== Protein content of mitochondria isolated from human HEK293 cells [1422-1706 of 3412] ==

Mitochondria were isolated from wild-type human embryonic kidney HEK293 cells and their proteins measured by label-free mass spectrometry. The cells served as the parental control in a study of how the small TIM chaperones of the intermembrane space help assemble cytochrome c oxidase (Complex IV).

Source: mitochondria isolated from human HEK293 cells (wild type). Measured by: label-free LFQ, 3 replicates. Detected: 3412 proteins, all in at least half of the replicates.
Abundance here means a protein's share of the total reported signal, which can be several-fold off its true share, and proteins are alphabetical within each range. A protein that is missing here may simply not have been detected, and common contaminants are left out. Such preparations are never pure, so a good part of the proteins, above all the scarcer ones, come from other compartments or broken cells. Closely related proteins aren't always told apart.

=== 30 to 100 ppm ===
ABCB6, ATP-binding cassette sub-family B member 6	annotated in: cell membrane and mitochondrion
ABCC1, Multidrug resistance-associated protein 1	annotated in: cell membrane and basolateral cell membrane
ACTR1A, Alpha-centractin	annotated in: cytoplasm and cytoskeleton
ADAM9, Disintegrin and metalloproteinase domain-containing protein 9	annotated in: cell membrane and secreted
ADPGK, ADP-dependent glucokinase	annotated in: secreted
AGFG1, Arf-GAP domain and FG repeat-containing protein 1	annotated in: nucleus and cytoplasmic vesicle
AIDA, Axin interactor, dorsalization-associated protein
ALYREF, THO complex subunit 4	annotated in: nucleus and cytoplasm
ANXA6, Annexin A6	annotated in: cytoplasm and melanosome
APLP2, Amyloid beta precursor like protein 2	annotated in: cell membrane and nucleus
ARHGDIA, Rho GDP-dissociation inhibitor 1	annotated in: cytoplasm
ARL6IP5, PRA1 family protein 3	annotated in: endoplasmic reticulum and cell membrane
ARPC2, Actin-related protein 2/3 complex subunit 2	annotated in: cytoplasm and cytoskeleton
ASNS, Asparagine synthetase [glutamine-hydrolyzing]
ATP2B4, Plasma membrane calcium-transporting ATPase 4	annotated in: cell membrane and cell projection
ATP5F1EP2/ATP5F1E, ATP synthase subunit epsilon-like protein, mitochondrial	annotated in: mitochondrion
ATP6V0A1, V-type proton ATPase 116 kDa subunit a 1	annotated in: cytoplasmic vesicle and clathrin-coated vesicle membrane
ATP6V0D1, V-type proton ATPase subunit d 1	annotated in: membrane and lysosome
ATP6V1G1, V-type proton ATPase subunit G 1	annotated in: apical cell membrane
ATXN2L, Ataxin-2-like protein	annotated in: membrane and cytoplasm
B3GALT6, Beta-1,3-galactosyltransferase 6	annotated in: Golgi
B3GAT3, Galactosylgalactosylxylosylprotein 3-beta-glucuronosyltransferase 3	annotated in: Golgi
BAX, Apoptosis regulator BAX	annotated in: mitochondrion and cytoplasm
BNIP1, Vesicle transport protein SEC20	annotated in: endoplasmic reticulum and mitochondrion
BOLA2, BolA-like protein 2	annotated in: cytoplasm and nucleus
BTN2A1, Butyrophilin subfamily 2 member A1	annotated in: membrane
CAB39, Calcium-binding protein 39	annotated in: cytoplasm
CAPRIN1, Caprin-1	annotated in: cytoplasm and cytoplasmic ribonucleoprotein granule
CAPZA2, F-actin-capping protein subunit alpha-2
CCDC134, Coiled-coil domain-containing protein 134	annotated in: endoplasmic reticulum and secreted
CD2AP, CD2-associated protein	annotated in: cytoplasm and cytoskeleton
CDC37, Hsp90 co-chaperone Cdc37	annotated in: cytoplasm
CDK5RAP1, Mitochondrial tRNA methylthiotransferase CDK5RAP1	annotated in: mitochondrion
CHDH, Choline dehydrogenase, mitochondrial	annotated in: mitochondrion
CIT, Citron Rho-interacting kinase	annotated in: cytoplasm
CLIC1, Chloride intracellular channel protein 1	annotated in: nucleus and cytoplasm
CLIC4, Chloride intracellular channel protein 4	annotated in: cytoplasm and cytoskeleton
CLYBL, Citramalyl-CoA lyase, mitochondrial	annotated in: mitochondrion
CNPY3, Protein canopy homolog 3	annotated in: endoplasmic reticulum
COQ3, Ubiquinone biosynthesis O-methyltransferase, mitochondrial	annotated in: mitochondrion
COQ5, 2-methoxy-6-polyprenyl-1,4-benzoquinol methylase, mitochondrial	annotated in: mitochondrion
COQ7, NADPH-dependent 3-demethoxyubiquinone 3-hydroxylase, mitochondrial	annotated in: mitochondrion and nucleus
COX11, Cytochrome c oxidase assembly protein COX11, mitochondrial	annotated in: mitochondrion
CSNK2A1/CSNK2A3, Casein kinase II subunit alpha	annotated in: nucleus
CSTB, Cystatin-B	annotated in: cytoplasm and nucleus
CTNNAL1, Alpha-catulin	annotated in: cytoplasm and cytoskeleton
CUL1, Cullin-1
DCAKD, Dephospho-CoA kinase domain-containing protein
DCTN1, Dynactin subunit 1	annotated in: cytoplasm and cytoskeleton
DDT/DDTL, D-dopachrome decarboxylase	annotated in: cytoplasm
DDX1, ATP-dependent RNA helicase DDX1	annotated in: nucleus and cytoplasm
DDX28, Probable ATP-dependent RNA helicase DDX28	annotated in: nucleus and mitochondrion
DDX5, Probable ATP-dependent RNA helicase DDX5	annotated in: nucleus and nucleolus
DHRS7B, Dehydrogenase/reductase SDR family member 7B	annotated in: endoplasmic reticulum
DIAPH1, Protein diaphanous homolog 1	annotated in: cell membrane and cell projection
DMD, Dystrophin	annotated in: cell membrane and sarcolemma
DNAJC1, DnaJ homolog subfamily C member 1	annotated in: endoplasmic reticulum and nucleus
DNAJC7, DnaJ homolog subfamily C member 7	annotated in: cytoplasm and nucleus
DNMT1, DNA (cytosine-5)-methyltransferase 1	annotated in: nucleus
DPM3, Dolichol-phosphate mannosyltransferase subunit 3	annotated in: endoplasmic reticulum
DSTN, Destrin
DUT, Deoxyuridine 5'-triphosphate nucleotidohydrolase, mitochondrial	annotated in: nucleus and mitochondrion
DYNLRB1/DYNLRB2, Dynein light chain roadblock-type 1	annotated in: cytoplasm and cytoskeleton
ECE1, Endothelin-converting enzyme 1	annotated in: cell membrane
EDC3, Enhancer of mRNA-decapping protein 3	annotated in: cytoplasm and p-body
EDF1, Endothelial differentiation-related factor 1	annotated in: cytoplasm and nucleus
EIF2S1, Eukaryotic translation initiation factor 2 subunit 1	annotated in: cytoplasm and stress granule
EIF3CL/EIF3C, Eukaryotic translation initiation factor 3 subunit C-like protein	annotated in: cytoplasm
EIF4B, Eukaryotic translation initiation factor 4B
EMB, Embigin	annotated in: cell membrane and synapse
EMC4, ER membrane protein complex subunit 4	annotated in: endoplasmic reticulum
ENDOG, Endonuclease G, mitochondrial	annotated in: mitochondrion
ENPEP, Glutamyl aminopeptidase	annotated in: cell membrane
EPHB4, Ephrin type-B receptor 4	annotated in: cell membrane
EPN1, Epsin-1	annotated in: cytoplasm and cell membrane
ERGIC3, Endoplasmic reticulum-Golgi intermediate compartment protein 3	annotated in: endoplasmic reticulum and Golgi
ERH, Enhancer of rudimentary homolog	annotated in: nucleus
ESD, S-formylglutathione hydrolase	annotated in: cytoplasm and cytoplasmic vesicle
ETF1, Eukaryotic peptide chain release factor subunit 1	annotated in: cytoplasm
EXOC2, Exocyst complex component 2	annotated in: midbody and midbody ring
EXOC4, Exocyst complex component 4	annotated in: midbody and midbody ring
EXOC7, Exocyst complex component 7	annotated in: cytoplasm and cytosol
FABP5, Fatty acid-binding protein 5	annotated in: cytoplasm and nucleus
FADS2, Acyl-CoA 6-desaturase	annotated in: endoplasmic reticulum
FAM241A, Uncharacterized protein FAM241A	annotated in: membrane
FARSA, Phenylalanine--tRNA ligase alpha subunit	annotated in: cytoplasm
FBN2, Fibrillin-2	annotated in: secreted and extracellular space
FEN1, Flap endonuclease 1	annotated in: nucleus and nucleolus
FLVCR1, Choline/ethanolamine transporter FLVCR1	annotated in: cell membrane and mitochondrion
FOXRED1, FAD-dependent oxidoreductase domain-containing protein 1	annotated in: mitochondrion
GBA1, Lysosomal acid glucosylceramidase	annotated in: lysosome
GDPD1, Lysophospholipase D GDPD1	annotated in: cytoplasm and membrane
GJA1, Gap junction alpha-1 protein	annotated in: cell membrane and cell junction
GLOD4, Glyoxalase domain-containing protein 4	annotated in: mitochondrion
GLRX3, Glutaredoxin-3	annotated in: cytoplasm and cytosol
GNB4, Guanine nucleotide-binding protein subunit beta-4
GOLGA4, Golgin subfamily A member 4	annotated in: cytoplasm and Golgi
GOLM2, Protein GOLM2	annotated in: membrane
GOLPH3, Golgi phosphoprotein 3	annotated in: Golgi and mitochondrion
GPM6A, Neuronal membrane glycoprotein M6-a	annotated in: cell membrane and cell projection
GRB2, Growth factor receptor-bound protein 2	annotated in: nucleus and cytoplasm
GRHPR, Glyoxylate reductase/hydroxypyruvate reductase
GRPEL2, GrpE protein homolog 2, mitochondrial	annotated in: mitochondrion
GTPBP10, GTP-binding protein 10	annotated in: nucleus and nucleolus
GTPBP3, 5-taurinomethyluridine-[tRNA] synthase subunit GTPB3, mitochondrial	annotated in: mitochondrion and cytoplasm
GUF1, Translation factor GUF1, mitochondrial	annotated in: mitochondrion
HDHD3, Haloacid dehalogenase-like hydrolase domain-containing protein 3
HGS, Hepatocyte growth factor-regulated tyrosine kinase substrate	annotated in: cytoplasm and early endosome membrane
HINT3, Adenosine 5'-monophosphoramidase HINT3	annotated in: cytoplasm and nucleus
HMGA1, High mobility group protein HMG-I/HMG-Y	annotated in: nucleus and chromosome
HMGCL, Hydroxymethylglutaryl-CoA lyase, mitochondrial	annotated in: mitochondrion and peroxisome
HNRNPF, Heterogeneous nuclear ribonucleoprotein F	annotated in: nucleus and nucleoplasm
HNRNPH3, Heterogeneous nuclear ribonucleoprotein H3	annotated in: nucleus
HS2ST1, Heparan sulfate 2-O-sulfotransferase 1	annotated in: Golgi
HSDL1, Inactive hydroxysteroid dehydrogenase-like protein 1	annotated in: mitochondrion
ITGA2, Integrin alpha-2	annotated in: membrane
ITGA4, Integrin alpha-4	annotated in: membrane
JAM3, Junctional adhesion molecule C	annotated in: cell membrane and cell junction
KDELR1/KDELR2, ER lumen protein-retaining receptor 1	annotated in: Golgi and cytoplasmic vesicle
KIF11, Kinesin-like protein KIF11	annotated in: cytoplasm and cytoskeleton
LACTB, Serine beta-lactamase-like protein LACTB, mitochondrial	annotated in: mitochondrion
LARP1, La-related protein 1	annotated in: cytoplasm and cytoplasmic granule
LETMD1, LETM1 domain-containing protein 1	annotated in: mitochondrion and nucleus
LIN7A, Protein lin-7 homolog A	annotated in: cell membrane and basolateral cell membrane
LMNA, Prelamin-A/C	annotated in: nucleus and nucleoplasm
LMO7, LIM domain only protein 7
LTA4H, Leukotriene A-4 hydrolase	annotated in: cytoplasm
LYPLA1, Acyl-protein thioesterase 1	annotated in: cytoplasm and cell membrane
LYRM4, LYR motif-containing protein 4	annotated in: mitochondrion and nucleus
M6PR, Cation-dependent mannose-6-phosphate receptor	annotated in: lysosome
MAN1A1, Mannosyl-oligosaccharide 1,2-alpha-mannosidase IA	annotated in: Golgi
MAN1B1, Endoplasmic reticulum mannosyl-oligosaccharide 1,2-alpha-mannosidase	annotated in: endoplasmic reticulum
MAOA, Amine oxidase [flavin-containing] A	annotated in: mitochondrion
MAPRE1, Microtubule-associated protein RP/EB family member 1	annotated in: cytoplasm and cytoskeleton
MCUB, Calcium uniporter regulatory subunit MCUb, mitochondrial	annotated in: mitochondrion
MGST3, Glutathione S-transferase 3, mitochondrial	annotated in: mitochondrion
MIEF1, Mitochondrial ribosome and complex I assembly factor AltMIEF1	annotated in: mitochondrion
MOXD1, DBH-like monooxygenase protein 1	annotated in: endoplasmic reticulum
MPC2, Mitochondrial pyruvate carrier 2	annotated in: mitochondrion
MPDZ, Multiple PDZ domain protein	annotated in: cell membrane and apical cell membrane
MRPL21, Large ribosomal subunit protein bL21m	annotated in: mitochondrion
MRPL32, Large ribosomal subunit protein bL32m	annotated in: mitochondrion
MRPL57, Large ribosomal subunit protein mL63	annotated in: mitochondrion
MRPS11, Small ribosomal subunit protein uS11m	annotated in: mitochondrion
MSI2, RNA-binding protein Musashi homolog 2	annotated in: cytoplasm
MTARC2, Mitochondrial amidoxime reducing component 2	annotated in: mitochondrion and peroxisome
MTCH1, Mitochondrial carrier homolog 1	annotated in: mitochondrion
MTFP1, Mitochondrial fission process protein 1	annotated in: mitochondrion
MYO18A, Unconventional myosin-XVIIIa	annotated in: Golgi and cytoplasm
NARS1, Asparagine--tRNA ligase, cytoplasmic	annotated in: cytoplasm
NDUFA11, NADH dehydrogenase [ubiquinone] 1 alpha subcomplex subunit 11	annotated in: mitochondrion
NDUFC1, NADH dehydrogenase [ubiquinone] 1 subunit C1, mitochondrial	annotated in: mitochondrion
NME3, Nucleoside diphosphate kinase 3	annotated in: mitochondrion and cytoplasm
NME4, Nucleoside diphosphate kinase, mitochondrial	annotated in: mitochondrion
NOA1, Nitric oxide-associated protein 1	annotated in: mitochondrion
NT5DC3, 5'-nucleotidase domain-containing protein 3
NUBPL, Iron-sulfur cluster transfer protein NUBPL	annotated in: mitochondrion
NUP107, Nuclear pore complex protein Nup107	annotated in: nucleus and nuclear pore complex
NUP133, Nuclear pore complex protein Nup133	annotated in: nucleus and nuclear pore complex
NUP54, Nucleoporin p54	annotated in: nucleus and nuclear pore complex
NUP88, Nuclear pore complex protein Nup88	annotated in: nucleus and nuclear pore complex
OLA1, Obg-like ATPase 1	annotated in: cytoplasm and nucleus
PAWR, PRKC apoptosis WT1 regulator protein	annotated in: cytoplasm and nucleus
PCNT, Pericentrin	annotated in: cytoplasm and cytoskeleton
PDAP1, 28 kDa heat- and acid-stable phosphoprotein
PDIA5, Protein disulfide-isomerase A5	annotated in: endoplasmic reticulum
PDK1, [Pyruvate dehydrogenase (acetyl-transferring)] kinase isozyme 1, mitochondrial	annotated in: mitochondrion
PDK3, [Pyruvate dehydrogenase (acetyl-transferring)] kinase isozyme 3, mitochondrial	annotated in: mitochondrion
PEX3, Peroxisomal biogenesis factor 3	annotated in: peroxisome
PI4K2A, Phosphatidylinositol 4-kinase type 2-alpha	annotated in: Golgi and membrane raft
PIEZO1, Piezo-type mechanosensitive ion channel component 1	annotated in: endoplasmic reticulum and cell membrane
PIGS, GPI-anchor transamidase component PIGS	annotated in: endoplasmic reticulum
PIK3R1, Phosphatidylinositol 3-kinase regulatory subunit alpha
PIN1, Peptidyl-prolyl cis-trans isomerase NIMA-interacting 1	annotated in: nucleus and cytoplasm
PIN4, Peptidyl-prolyl cis-trans isomerase NIMA-interacting 4	annotated in: nucleus and nucleolus
PIP5K1A, Phosphatidylinositol 4-phosphate 5-kinase type-1 alpha	annotated in: cell membrane and cytoplasm
PKP4, Plakophilin-4	annotated in: cell junction and desmosome
PLOD2, Procollagen-lysine,2-oxoglutarate 5-dioxygenase 2	annotated in: rough endoplasmic reticulum membrane
PLXNA1, Plexin-A1	annotated in: cell membrane
POGLUT2, Protein O-glucosyltransferase 2	annotated in: endoplasmic reticulum
PON2, Serum paraoxonase/arylesterase 2	annotated in: membrane
PPFIA1, Liprin-alpha-1	annotated in: cytoplasm and cell cortex
PPP1CB, Serine/threonine-protein phosphatase PP1-beta catalytic subunit	annotated in: cytoplasm and nucleus
PPP1R9A, Neurabin-1	annotated in: cytoplasm and cytoskeleton
PPP2CA/PPP2CB, Serine/threonine-protein phosphatase 2A catalytic subunit alpha isoform	annotated in: cytoplasm and nucleus
PRKACA/PRKACB, cAMP-dependent protein kinase catalytic subunit alpha	annotated in: cytoplasm and cell membrane
PSAT1, Phosphoserine aminotransferase
PSIP1, PC4 and SFRS1-interacting protein	annotated in: nucleus
PSMA7/PSMA8, Proteasome subunit alpha type-7	annotated in: cytoplasm and nucleus
QPCTL, Glutaminyl-peptide cyclotransferase-like protein	annotated in: Golgi
RAB13, Ras-related protein Rab-13	annotated in: cell membrane and cytoplasmic vesicle membrane
RAB1B/RAB1C, Ras-related protein Rab-1B	annotated in: cytoplasm and membrane
RAB5B, Ras-related protein Rab-5B	annotated in: cell membrane and early endosome membrane
RALB, Ras-related protein Ral-B	annotated in: cell membrane and midbody
RBBP4, Histone-binding protein RBBP4	annotated in: nucleus and chromosome
RCC1L, RCC1-like G exchanging factor-like protein	annotated in: mitochondrion
RDH10, Retinol dehydrogenase 10	annotated in: microsome membrane and endoplasmic reticulum
REPS1, RalBP1-associated Eps domain-containing protein 1	annotated in: membrane and clathrin-coated pit
RFT1, Man(5)GlcNAc(2)-PP-dolichol translocation protein RFT1	annotated in: endoplasmic reticulum
RHOB, Rho-related GTP-binding protein RhoB	annotated in: late endosome membrane and cell membrane
ROCK1, Rho-associated protein kinase 1	annotated in: cytoplasm and cytoskeleton
ROMO1, Reactive oxygen species modulator 1	annotated in: mitochondrion
RPL30, Large ribosomal subunit protein eL30	annotated in: cytoplasm
RPL35, Large ribosomal subunit protein uL29	annotated in: cytoplasm
RPS13, Small ribosomal subunit protein uS15	annotated in: cytoplasm and nucleus
RPS15, Small ribosomal subunit protein uS19	annotated in: cytoplasm
RPS16, Small ribosomal subunit protein uS9	annotated in: cytoplasm and nucleus
RPS26, Small ribosomal subunit protein eS26	annotated in: cytoplasm and cytosol
RTCB, RNA-splicing ligase RtcB homolog	annotated in: nucleus and cytoplasm
RTRAF, RNA transcription, translation and transport factor protein	annotated in: nucleus and cytoplasm
RUVBL2, RuvB-like 2	annotated in: nucleus and nucleoplasm
SARS1, Serine--tRNA ligase, cytoplasmic	annotated in: cytoplasm and nucleus
SCAMP1, Secretory carrier-associated membrane protein 1	annotated in: Golgi and recycling endosome membrane
SCCPDH, Saccharopine dehydrogenase-like oxidoreductase
SCPEP1, Retinoid-inducible serine carboxypeptidase	annotated in: secreted
SDC2, Syndecan-2	annotated in: membrane
SDCBP, Syntenin-1	annotated in: cell junction and focal adhesion
SDK2, Protein sidekick-2	annotated in: cell membrane and synapse
SEC13, Protein SEC13 homolog	annotated in: cytoplasmic vesicle and copii-coated vesicle membrane
SEC23A, Protein transport protein Sec23A	annotated in: cytoplasmic vesicle and copii-coated vesicle membrane
SEC24C, Protein transport protein Sec24C	annotated in: cytoplasmic vesicle and copii-coated vesicle membrane
SET/SETSIP, Protein SET	annotated in: cytoplasm and cytosol
SFT2D3, Vesicle transport protein SFT2C	annotated in: membrane
SFXN2, Sideroflexin-2	annotated in: mitochondrion
SGSH, N-sulphoglucosamine sulphohydrolase	annotated in: lysosome
SLC25A15, Mitochondrial ornithine transporter 1	annotated in: mitochondrion
SLC25A20, Mitochondrial carnitine/acylcarnitine carrier protein	annotated in: mitochondrion
SLC25A22, Mitochondrial glutamate carrier 1	annotated in: mitochondrion
SLC25A30, Kidney mitochondrial carrier protein 1	annotated in: mitochondrion
SLC27A4, Long-chain fatty acid transport protein 4	annotated in: endoplasmic reticulum
SLC35F6, Solute carrier family 35 member F6	annotated in: mitochondrion and lysosome
SLC39A7, Zinc transporter SLC39A7	annotated in: endoplasmic reticulum and Golgi
SLC5A6, Sodium-dependent multivitamin transporter	annotated in: cell membrane and apical cell membrane
SLC6A15, Sodium-dependent neutral amino acid transporter B(0)AT2	annotated in: membrane
SLC6A6, Sodium- and chloride-dependent taurine transporter	annotated in: cell membrane
SLC7A2, Cationic amino acid transporter 2	annotated in: cell membrane
SLK, STE20-like serine/threonine-protein kinase	annotated in: cytoplasm
SMC2, Structural maintenance of chromosomes protein 2	annotated in: nucleus and cytoplasm
SMPD4, Sphingomyelin phosphodiesterase 4	annotated in: endoplasmic reticulum and Golgi
SNTB1, Beta-1-syntrophin	annotated in: cell membrane and sarcolemma
SNX27, Sorting nexin-27	annotated in: early endosome membrane and cytoplasm
SORD, Sorbitol dehydrogenase	annotated in: mitochondrion and cell projection
SPTLC1, Serine palmitoyltransferase 1	annotated in: endoplasmic reticulum
SRP9, Signal recognition particle 9 kDa protein	annotated in: cytoplasm
SRSF1, Serine/arginine-rich splicing factor 1	annotated in: cytoplasm and nucleus
STRN, Striatin	annotated in: cytoplasm and membrane
STX17, Syntaxin-17	annotated in: endoplasmic reticulum and smooth endoplasmic reticulum membrane
STX8, Syntaxin-8	annotated in: membrane
STXBP1, Syntaxin-binding protein 1	annotated in: cytoplasm and cytosol
SUB1, Activated RNA polymerase II transcriptional coactivator p15	annotated in: nucleus
SVIL, Supervillin	annotated in: cell membrane and cytoplasm
SYNGR2, Synaptogyrin-2	annotated in: cytoplasmic vesicle membrane and cytoplasmic vesicle
TBC1D24, TBC1 domain family member 24	annotated in: cell membrane and cytoplasm
TBCB, Tubulin-folding cofactor B	annotated in: cytoplasm and cytoskeleton
TCAF1, TRPM8 channel-associated factor 1	annotated in: cell membrane
TDRKH, Tudor and KH domain-containing protein	annotated in: cytoplasm and mitochondrion
TFB1M, Dimethyladenosine transferase 1, mitochondrial	annotated in: mitochondrion
TIMM23/TIMM23B, Mitochondrial import inner membrane translocase subunit Tim23	annotated in: mitochondrion
TMCO1, Calcium load-activated calcium channel	annotated in: endoplasmic reticulum and Golgi
TMED5, Transmembrane emp24 domain-containing protein 5	annotated in: endoplasmic reticulum and Golgi
TMEM11, Transmembrane protein 11, mitochondrial	annotated in: mitochondrion
TMEM126A, Transmembrane protein 126A	annotated in: mitochondrion
TMEM70, Transmembrane protein 70, mitochondrial	annotated in: mitochondrion
TMOD3, Tropomodulin-3	annotated in: cytoplasm and cytoskeleton
TMUB1, Transmembrane and ubiquitin-like domain-containing protein 1	annotated in: membrane and postsynaptic cell membrane
TNFRSF10B, Tumor necrosis factor receptor superfamily member 10B	annotated in: membrane
TNIK, TRAF2 and NCK-interacting protein kinase	annotated in: nucleus and cytoplasm
TPBG, Trophoblast glycoprotein	annotated in: cell membrane
TPP2, Tripeptidyl-peptidase 2	annotated in: cytoplasm and nucleus
TRUB2, Pseudouridylate synthase TRUB2, mitochondrial	annotated in: mitochondrion
TYSND1, Peroxisomal leader peptide-processing protease	annotated in: peroxisome
UACA, Uveal autoantigen with coiled-coil domains and ankyrin repeats	annotated in: nucleus and cytoplasm
UBAP2L, Ubiquitin-associated protein 2-like	annotated in: nucleus and chromosome
UBXN4, UBX domain-containing protein 4	annotated in: endoplasmic reticulum and nucleus
UFC1, Ubiquitin-fold modifier-conjugating enzyme 1
UPF1, Regulator of nonsense transcripts 1	annotated in: cytoplasm and p-body
UQCC1, Ubiquinol-cytochrome c reductase complex assembly factor 1	annotated in: mitochondrion and cytoplasmic vesicle
USP9X, Ubiquitin carboxyl-terminal hydrolase 9X	annotated in: cytoplasm and cytosol
VAMP7, Vesicle-associated membrane protein 7	annotated in: cytoplasmic vesicle and secretory vesicle membrane
VPS45, Vacuolar protein sorting-associated protein 45	annotated in: Golgi and endosome membrane
WDR1, WD repeat-containing protein 1	annotated in: cytoplasm and cytoskeleton
XRCC5, X-ray repair cross-complementing protein 5	annotated in: nucleus and nucleolus
YBEY, Endoribonuclease YbeY	annotated in: nucleus
ZC3HAV1, Zinc finger CCCH-type antiviral protein 1	annotated in: cytoplasm and nucleus
ZW10, Centromere/kinetochore protein zw10 homolog	annotated in: cytoplasm and endoplasmic reticulum